Title: vps45 – Vacuolar protein sorting-associated protein 45 in Danio rerio [A8E7N5]

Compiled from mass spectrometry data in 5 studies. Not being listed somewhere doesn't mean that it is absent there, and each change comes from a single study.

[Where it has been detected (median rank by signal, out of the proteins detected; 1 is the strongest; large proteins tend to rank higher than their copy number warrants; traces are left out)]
• PAC2 cells — no. 1500 of 6400 (1 study)
• ventricle — no. 1800 of 5000 (1 study)
• atrium — no. 2100 of 5300 (1 study)
• sperm — no. 2300 of 4700 (1 study)
• liver — no. 3000 of 5200 (1 study)
• larval trunk — no. 4200 of 6800 (1 study)